**DUS4L-BCAP29 DUS4L-BCAP29 readthrough, Homo sapiens**

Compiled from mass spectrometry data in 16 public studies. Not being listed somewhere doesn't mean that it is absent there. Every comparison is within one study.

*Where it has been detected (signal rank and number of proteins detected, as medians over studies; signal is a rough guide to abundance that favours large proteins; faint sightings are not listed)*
- iPSC-derived astrocytes (Homo sapiens with JC polyomavirus)	#1200 of 7600 (1 study)
- subcutaneous adipose tissue	#1200 of 3900 (1 study)
- A549-ACE2 cells	#1700 of 6300 (1 study)
- A549-ACE2 cells (Homo sapiens with Severe acute respiratory syndrome coronavirus 2)	#1800 of 6300 (1 study)
- hCMEC/D3 cells	#1500 of 3200 (1 study)
- pancreatic islets	#2400 of 4700 (1 study)
- SW1463 cells	#4500 of 8600 (1 study)
- HCT116 cells	#4400 of 8300 (1 study)
- white matter	#4300 of 6900 (1 study)
- iPSC-derived cardiomyocytes	#5600 of 11000 (1 study)
- PSN1 cells	#5300 of 8900 (1 study)
- T-ALL cells	#5200 of 7500 (1 study)
- HepG2 cells	#5600 of 8200 (1 study)

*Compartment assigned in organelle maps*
- endoplasmic reticulum	SGBS adipocytes, iNeurons

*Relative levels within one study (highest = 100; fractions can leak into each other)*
- TALL-104 cells 100, COG-LL-394h cells 86, PEER cells 70, BE-13 cells 68, down to MN-60 cells 27

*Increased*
- day 2 vs day 0 of neuronal differentiation, in H9 human embryonic stem cells differentiating into induced neurons by NGN2 induction: 1.3-fold (n=2)
- day 4 vs day 0 of neuronal differentiation, in H9 human embryonic stem cells differentiating into induced neurons by NGN2 induction: 1.4-fold (n=2)
- day 6 vs day 0 of neuronal differentiation, in H9 human embryonic stem cells differentiating into induced neurons by NGN2 induction: 1.8-fold (n=2)
- day 8 vs day 0 of neuronal differentiation, in H9 human embryonic stem cells differentiating into induced neurons by NGN2 induction: 1.8-fold (n=2); this study has 2 more such comparisons
- FT671 vs DMSO, undifferentiated, in human SH-SY5Y neuroblastoma cells: 2.5-fold (n=3)

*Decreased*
- JNJ-64619178 plus indisulam (96 h) vs DMSO, in human PSN1 pancreatic cancer cells: 1.6-fold (n=8)